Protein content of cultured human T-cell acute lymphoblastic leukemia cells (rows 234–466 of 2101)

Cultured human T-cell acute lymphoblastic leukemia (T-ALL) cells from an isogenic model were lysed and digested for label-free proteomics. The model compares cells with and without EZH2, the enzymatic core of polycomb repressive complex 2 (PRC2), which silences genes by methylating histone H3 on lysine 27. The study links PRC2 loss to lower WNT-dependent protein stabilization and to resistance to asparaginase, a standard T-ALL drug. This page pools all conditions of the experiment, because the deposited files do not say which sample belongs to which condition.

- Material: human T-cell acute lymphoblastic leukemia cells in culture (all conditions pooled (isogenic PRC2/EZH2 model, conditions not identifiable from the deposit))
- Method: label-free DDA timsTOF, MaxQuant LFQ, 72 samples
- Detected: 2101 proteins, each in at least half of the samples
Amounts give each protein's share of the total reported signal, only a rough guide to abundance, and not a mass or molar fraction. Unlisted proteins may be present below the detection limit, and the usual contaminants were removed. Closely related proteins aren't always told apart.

- Ribonuclease H2 subunit A (RNASEH2A): 920 ppm, seen in 70 of 72
- T-complex protein 1 subunit gamma (CCT3): 920 ppm
- Phosphatidylethanolamine-binding protein 1 (PEBP1): 910 ppm
- Histone H2A type 2-C (H2AC20/H2AC18): 900 ppm, seen in 53 of 72
- WD repeat-containing protein 1 (WDR1): 900 ppm
- Poly [ADP-ribose] polymerase 1 (PARP1): 900 ppm
- ATP-dependent RNA helicase A (DHX9): 900 ppm
- DNA topoisomerase 1 (TOP1): 900 ppm
- LEM domain-containing protein 2 (LEMD2): 890 ppm, seen in 69 of 72
- T-complex protein 1 subunit epsilon (CCT5): 890 ppm
- Elongation factor 1-gamma (EEF1G): 890 ppm
- Small ribosomal subunit protein uS13 (RPS18): 880 ppm, seen in 66 of 72
- Small ribosomal subunit protein eS1 (RPS3A): 870 ppm
- Clathrin heavy chain 1 (CLTC): 870 ppm
- Eukaryotic translation initiation factor 4H (EIF4H): 860 ppm, seen in 71 of 72
- Titin (TTN): 850 ppm, seen in 49 of 72
- Small ribosomal subunit protein uS19 (RPS15): 850 ppm, seen in 70 of 72
- DNA replication licensing factor MCM5 (MCM5): 850 ppm
- Rho-related GTP-binding protein RhoG (RHOG): 840 ppm, seen in 71 of 72
- BAG family molecular chaperone regulator 2 (BAG2): 840 ppm, seen in 71 of 72
- Nucleosome assembly protein 1-like 1 (NAP1L1): 830 ppm
- Cytochrome c oxidase subunit 6B1 (COX6B1): 830 ppm, seen in 64 of 72
- Microtubule-associated protein RP/EB family member 1 (MAPRE1): 830 ppm
- Exportin-2 (CSE1L): 830 ppm
- Probable ATP-dependent RNA helicase DDX5 (DDX5): 820 ppm
- Rho GDP-dissociation inhibitor 1 (ARHGDIA): 820 ppm
- Scaffold attachment factor B1 (SAFB): 820 ppm
- Glucosidase 2 subunit beta (PRKCSH): 820 ppm
- Protein disulfide-isomerase (P4HB): 820 ppm
- Importin subunit beta-1 (KPNB1): 810 ppm
- Polyadenylate-binding protein 1 (PABPC1/PABPC3): 810 ppm
- Phosphoglycerate mutase 1 (PGAM1): 810 ppm
- Lamina-associated polypeptide 2, isoform alpha (TMPO): 800 ppm
- Splicing factor 3B subunit 1 (SF3B1): 800 ppm
- Large ribosomal subunit protein uL5 (RPL11): 800 ppm
- Large ribosomal subunit protein uL18 (RPL5): 790 ppm
- Histone deacetylase 1 (HDAC1): 790 ppm, seen in 71 of 72
- Serine/arginine-rich splicing factor 9 (SRSF9): 790 ppm, seen in 68 of 72
- H/ACA ribonucleoprotein complex subunit DKC1 (DKC1): 790 ppm
- Splicing factor U2AF 35 kDa subunit (U2AF1): 790 ppm
- Proteasome subunit alpha type-5 (PSMA5): 780 ppm, seen in 71 of 72
- Cytochrome c oxidase subunit 5B, mitochondrial (COX5B): 780 ppm, seen in 66 of 72
- FACT complex subunit SSRP1 (SSRP1): 770 ppm
- Glutamate dehydrogenase 1, mitochondrial (GLUD1/GLUD2): 770 ppm
- CCHC-type zinc finger nucleic acid binding protein (CNBP): 760 ppm
- Thymosin beta-10 (TMSB10): 760 ppm, seen in 71 of 72
- Regulation of nuclear pre-mRNA domain-containing protein 1B (RPRD1B): 760 ppm
- Vesicle-fusing ATPase (NSF): 760 ppm, seen in 71 of 72
- Dolichyl-diphosphooligosaccharide--protein glycosyltransferase subunit 1 (RPN1): 750 ppm, seen in 71 of 72
- Serine hydroxymethyltransferase, mitochondrial (SHMT2): 750 ppm
- RNA-binding protein 4 (RBM4/RBM4B): 750 ppm
- Ezrin (EZR): 750 ppm
- Hypoxia up-regulated protein 1 (HYOU1): 740 ppm
- Cytochrome c oxidase subunit 5A, mitochondrial (COX5A): 740 ppm, seen in 59 of 72
- F-actin-capping protein subunit beta (CAPZB): 730 ppm
- Histone H3-7 (H3-7): 730 ppm
- Thioredoxin-dependent peroxide reductase, mitochondrial (PRDX3): 730 ppm
- Vacuolar protein sorting-associated protein 4A (VPS4A): 730 ppm, seen in 68 of 72
- Small nuclear ribonucleoprotein Sm D3 (SNRPD3): 730 ppm
- Small ribosomal subunit protein mS34 (MRPS34): 720 ppm, seen in 70 of 72
- 26S proteasome non-ATPase regulatory subunit 7 (PSMD7): 720 ppm
- Ras-related protein Rab-11B (RAB11B/RAB11A): 720 ppm, seen in 71 of 72
- RNA-binding protein 39 (RBM39): 710 ppm
- Large ribosomal subunit protein uL11 (RPL12): 710 ppm
- DNA-dependent protein kinase catalytic subunit (PRKDC): 710 ppm
- Polypyrimidine tract-binding protein 1 (PTBP1): 710 ppm
- Cullin-associated NEDD8-dissociated protein 1 (CAND1): 710 ppm
- Nuclear mitotic apparatus protein 1 (NUMA1): 710 ppm
- Ribosomal L1 domain-containing protein 1 (RSL1D1): 710 ppm
- Large ribosomal subunit protein eL13 (RPL13): 710 ppm, seen in 69 of 72
- ERO1-like protein alpha (ERO1A): 710 ppm, seen in 69 of 72
- Guanine nucleotide-binding protein G(s) subunit alpha isoforms short (GNAS): 710 ppm, seen in 70 of 72
- Large ribosomal subunit protein eL38 (RPL38): 700 ppm
- Na(+)/H(+) exchange regulatory cofactor NHE-RF1 (NHERF1): 700 ppm
- Ran-specific GTPase-activating protein (RANBP1): 690 ppm
- Dolichyl-diphosphooligosaccharide--protein glycosyltransferase subunit 2 (RPN2): 690 ppm, seen in 55 of 72
- Proteasome subunit alpha type-1 (PSMA1): 690 ppm, seen in 67 of 72
- Protein mago nashi homolog 2 (MAGOHB/MAGOH): 690 ppm
- SH3 domain-binding glutamic acid-rich-like protein 3 (SH3BGRL3): 690 ppm
- Triosephosphate isomerase (TPI1): 690 ppm
- U1 small nuclear ribonucleoprotein C (SNRPC): 680 ppm
- Jupiter microtubule associated homolog 1 (JPT1): 680 ppm, seen in 71 of 72
- SERPINE1 mRNA-binding protein 1 (SERBP1): 680 ppm
- Casein kinase II subunit alpha (CSNK2A1/CSNK2A3): 680 ppm
- Large ribosomal subunit protein uL10 (RPLP0/RPLP0P6): 680 ppm
- Eukaryotic translation initiation factor 4B (EIF4B): 680 ppm, seen in 70 of 72
- Nucleolar protein 56 (NOP56): 670 ppm, seen in 71 of 72
- Ribosome biogenesis protein BOP1 (BOP1): 670 ppm, seen in 70 of 72
- Protein MAK16 homolog (MAK16): 670 ppm
- Eukaryotic translation initiation factor 3 subunit G (EIF3G): 670 ppm
- Coiled-coil domain-containing protein 12 (CCDC12): 670 ppm, seen in 67 of 72
- ADP/ATP translocase 2 (SLC25A5): 670 ppm, seen in 59 of 72
- Tumor protein D52 (TPD52): 660 ppm
- DnaJ homolog subfamily A member 1 (DNAJA1): 660 ppm
- RNA-binding protein 3 (RBM3): 650 ppm
- Eukaryotic initiation factor 4A-III (EIF4A3): 650 ppm
- Lamin-B2 (LMNB2): 640 ppm
- Small COPII coat GTPase SAR1A (SAR1A): 640 ppm, seen in 64 of 72
- Citrate synthase, mitochondrial (CS): 640 ppm
- 26S proteasome non-ATPase regulatory subunit 12 (PSMD12): 640 ppm, seen in 70 of 72
- Periodic tryptophan protein 2 homolog (PWP2): 630 ppm
- Lysine--tRNA ligase (KARS1): 630 ppm, seen in 71 of 72
- Mesencephalic astrocyte-derived neurotrophic factor (MANF): 630 ppm
- Alcohol dehydrogenase class-3 (ADH5): 630 ppm
- Replication protein A 70 kDa DNA-binding subunit (RPA1): 630 ppm
- Small ribosomal subunit protein uS4 (RPS9): 630 ppm, seen in 69 of 72
- Succinate dehydrogenase [ubiquinone] flavoprotein subunit, mitochondrial (SDHA): 620 ppm
- Branched-chain-amino-acid aminotransferase, mitochondrial (BCAT2): 620 ppm, seen in 63 of 72
- Multifunctional protein CAD (CAD): 620 ppm
- Delta-1-pyrroline-5-carboxylate synthase (ALDH18A1): 620 ppm, seen in 69 of 72
- High affinity cationic amino acid transporter 1 (SLC7A1): 620 ppm, seen in 53 of 72
- Large ribosomal subunit protein eL28 (RPL28): 610 ppm, seen in 71 of 72
- Adenosine deaminase (ADA): 610 ppm
- Ubiquilin-1 (UBQLN1): 610 ppm, seen in 68 of 72
- Protein TASOR 2 (TASOR2): 610 ppm, seen in 69 of 72
- PC4 and SFRS1-interacting protein (PSIP1): 610 ppm, seen in 59 of 72
- Histone deacetylase complex subunit SAP18 (SAP18): 610 ppm
- Ras-related protein Rab-21 (RAB21): 610 ppm
- Splicing factor 3B subunit 3 (SF3B3): 600 ppm
- Bifunctional glutamate/proline--tRNA ligase (EPRS1): 600 ppm
- S-adenosylmethionine synthase isoform type-2 (MAT2A/MAT1A): 600 ppm, seen in 71 of 72
- Rab GDP dissociation inhibitor beta (GDI2): 600 ppm
- Large ribosomal subunit protein uL15 (RPL27A): 590 ppm, seen in 60 of 72
- Serrate RNA effector molecule homolog (SRRT): 590 ppm
- ATP-citrate synthase (ACLY): 590 ppm
- Cysteine-rich protein 1 (CRIP1): 590 ppm, seen in 71 of 72
- Eukaryotic translation initiation factor 3 subunit H (EIF3H): 580 ppm
- Proteasome activator complex subunit 2 (PSME2): 580 ppm
- Splicing factor U2AF 65 kDa subunit (U2AF2): 580 ppm, seen in 70 of 72
- Small ribosomal subunit protein uS3 (RPS3): 570 ppm
- Nuclear migration protein nudC (NUDC): 570 ppm
- DNA replication licensing factor MCM4 (MCM4): 570 ppm
- Small ribosomal subunit protein eS17 (RPS17): 570 ppm, seen in 71 of 72
- Paraspeckle component 1 (PSPC1): 570 ppm
- Endoplasmic reticulum resident protein 29 (ERP29): 560 ppm, seen in 70 of 72
- Caprin-1 (CAPRIN1): 560 ppm
- Alpha-actinin-4 (ACTN4): 560 ppm
- Serine/threonine-protein phosphatase PP1-alpha catalytic subunit (PPP1CA): 560 ppm
- Cytochrome b-c1 complex subunit 6, mitochondrial (UQCRH): 560 ppm, seen in 64 of 72
- Small ribosomal subunit protein uS10 (RPS20): 560 ppm
- Pre-mRNA-processing-splicing factor 8 (PRPF8): 560 ppm
- Splicing factor 3B subunit 5 (SF3B5): 560 ppm
- Cytochrome b-c1 complex subunit 7 (UQCRB): 560 ppm, seen in 54 of 72
- Alpha-actinin-1 (ACTN1): 560 ppm
- HLA class I histocompatibility antigen, A alpha chain (HLA-A): 560 ppm, seen in 70 of 72
- ATP-dependent RNA helicase DHX15 (DHX15): 560 ppm
- Splicing factor 1 (SF1): 550 ppm
- ATPase inhibitor, mitochondrial (ATP5IF1): 550 ppm, seen in 70 of 72
- Large ribosomal subunit protein eL33 (RPL35A): 540 ppm, seen in 67 of 72
- Structural maintenance of chromosomes protein 3 (SMC3): 540 ppm
- Leucine--tRNA ligase, cytoplasmic (LARS1): 540 ppm
- Histone H1.3 (H1-3): 540 ppm, seen in 38 of 72
- Ras-related protein Rab-2A (RAB2A): 540 ppm
- Ubiquitin-ribosomal protein eS31 fusion protein (RPS27A): 540 ppm
- Nucleolar protein 58 (NOP58): 540 ppm, seen in 71 of 72
- Proteasome subunit beta type-1 (PSMB1): 540 ppm, seen in 68 of 72
- Golgi apparatus protein 1 (GLG1): 540 ppm, seen in 69 of 72
- Deoxyuridine 5'-triphosphate nucleotidohydrolase, mitochondrial (DUT): 540 ppm
- T-complex protein 1 subunit eta (CCT7): 530 ppm
- Leucine-rich PPR motif-containing protein, mitochondrial (LRPPRC): 530 ppm
- Alpha-soluble NSF attachment protein (NAPA): 530 ppm
- T-complex protein 1 subunit delta (CCT4): 530 ppm
- Talin-1 (TLN1): 530 ppm
- Septin-7 (SEPTIN7): 520 ppm
- Protein disulfide-isomerase A4 (PDIA4): 520 ppm
- SRA stem-loop-interacting RNA-binding protein, mitochondrial (SLIRP): 520 ppm
- Filamin-B (FLNB): 520 ppm
- Thymocyte nuclear protein 1 (THYN1): 520 ppm
- Small ribosomal subunit protein uS5 (RPS2): 520 ppm
- Cathepsin D (CTSD): 520 ppm
- Eukaryotic translation initiation factor 2 subunit 3 (EIF2S3/EIF2S3B): 510 ppm
- Ubiquinone biosynthesis monooxygenase COQ6, mitochondrial (COQ6): 510 ppm, seen in 51 of 72
- Peptidyl-prolyl cis-trans isomerase FKBP4 (FKBP4): 510 ppm
- Polyadenylate-binding protein 2 (PABPN1/BCL2L2): 510 ppm
- Large ribosomal subunit protein eL6 (RPL6): 510 ppm, seen in 70 of 72
- PHD finger-like domain-containing protein 5A (PHF5A): 510 ppm
- DNA dC->dU-editing enzyme APOBEC-3D (APOBEC3D/APOBEC3F): 510 ppm, seen in 51 of 72
- ATP-dependent RNA helicase DDX18 (DDX18): 510 ppm, seen in 68 of 72
- Serine/threonine-protein phosphatase 4 catalytic subunit (PPP4C): 510 ppm, seen in 61 of 72
- Eukaryotic translation initiation factor 3 subunit A (EIF3A): 500 ppm, seen in 71 of 72
- Pre-mRNA-processing factor 40 homolog A (PRPF40A): 500 ppm
- NADH dehydrogenase [ubiquinone] 1 alpha subcomplex subunit 8 (NDUFA8): 500 ppm, seen in 70 of 72
- Casein kinase II subunit beta (CSNK2B): 500 ppm
- Cell growth-regulating nucleolar protein (LYAR): 500 ppm
- Transducin beta-like protein 3 (TBL3): 500 ppm, seen in 71 of 72
- Large ribosomal subunit protein uL16 (RPL10): 500 ppm, seen in 69 of 72
- ATP synthase F(0) complex subunit g, mitochondrial (ATP5MG): 500 ppm, seen in 54 of 72
- Aldo-keto reductase family 1 member B1 (AKR1B1): 500 ppm
- Far upstream element-binding protein 1 (FUBP1): 500 ppm
- U4/U6.U5 tri-snRNP-associated protein 1 (SART1): 500 ppm
- Coatomer subunit alpha (COPA): 490 ppm
- Fructose-bisphosphate aldolase C (ALDOC): 490 ppm
- Protein transport protein Sec23B (SEC23B): 490 ppm
- Synaptic vesicle membrane protein VAT-1 homolog (VAT1): 490 ppm, seen in 71 of 72
- Large ribosomal subunit protein eL32 (RPL32): 490 ppm, seen in 67 of 72
- Delta(3,5)-Delta(2,4)-dienoyl-CoA isomerase, mitochondrial (ECH1): 490 ppm
- Annexin A5 (ANXA5): 490 ppm, seen in 70 of 72
- Isoleucine--tRNA ligase, cytoplasmic (IARS1): 490 ppm
- 17S U2 SnRNP complex component HTATSF1 (HTATSF1): 480 ppm
- Phenylalanine--tRNA ligase alpha subunit (FARSA): 480 ppm
- Splicing factor 3A subunit 1 (SF3A1): 480 ppm
- Cytokine-like nuclear factor N-PAC (GLYR1): 480 ppm, seen in 68 of 72
- N-alpha-acetyltransferase 10 (NAA10): 480 ppm, seen in 69 of 72
- Small ribosomal subunit protein uS11 (RPS14): 480 ppm
- Cytochrome b-c1 complex subunit 1, mitochondrial (UQCRC1): 480 ppm, seen in 55 of 72
- Zinc finger Ran-binding domain-containing protein 2 (ZRANB2): 480 ppm
- Proteasome subunit alpha type-3 (PSMA3): 480 ppm, seen in 67 of 72
- Methionine--tRNA ligase, cytoplasmic (MARS1): 480 ppm, seen in 71 of 72
- RNA-binding protein 14 (RBM14): 480 ppm
- Large ribosomal subunit protein eL22 (RPL22): 470 ppm
- Eukaryotic translation initiation factor 5A-1 (EIF5A/EIF5AL1/EIF5A2): 470 ppm
- 116 kDa U5 small nuclear ribonucleoprotein component (EFTUD2): 470 ppm
- UDP-glucose:glycoprotein glucosyltransferase 1 (UGGT1): 470 ppm, seen in 67 of 72
- Large ribosomal subunit protein P1 (RPLP1): 470 ppm, seen in 66 of 72
- HLA class I histocompatibility antigen, B alpha chain (HLA-B): 470 ppm, seen in 62 of 72
- Prohibitin 1 (PHB1): 470 ppm, seen in 55 of 72
- Mitochondrial import inner membrane translocase subunit Tim9 (TIMM9): 470 ppm
- Tyrosine-protein kinase ZAP-70 (ZAP70): 470 ppm, seen in 68 of 72
- Nuclear autoantigenic sperm protein (NASP): 460 ppm, seen in 71 of 72
- Marginal zone B- and B1-cell-specific protein (MZB1): 460 ppm
- RNA-binding protein EWS (EWSR1): 460 ppm, seen in 71 of 72
- Lon protease homolog, mitochondrial (LONP1): 460 ppm, seen in 71 of 72
- Proteasome activator complex subunit 1 (PSME1): 460 ppm
- Alanine--tRNA ligase, cytoplasmic (AARS1): 460 ppm
- DNA repair nuclease/redox regulator APEX1 (APEX1): 460 ppm
- Peroxiredoxin-5, mitochondrial (PRDX5): 460 ppm, seen in 70 of 72
- SWI/SNF-related matrix-associated actin-dependent regulator of chromatin subfamily E member 1 (SMARCE1): 460 ppm, seen in 69 of 72
- Ras GTPase-activating-like protein IQGAP1 (IQGAP1): 460 ppm
- Cytosol aminopeptidase (LAP3): 460 ppm
- General transcription factor 3C polypeptide 5 (GTF3C5): 450 ppm, seen in 62 of 72
- Monocarboxylate transporter 1 (SLC16A1): 450 ppm, seen in 60 of 72
- ATP-dependent 6-phosphofructokinase, platelet type (PFKP): 450 ppm, seen in 71 of 72
- Fatty acid synthase (FASN): 450 ppm, seen in 71 of 72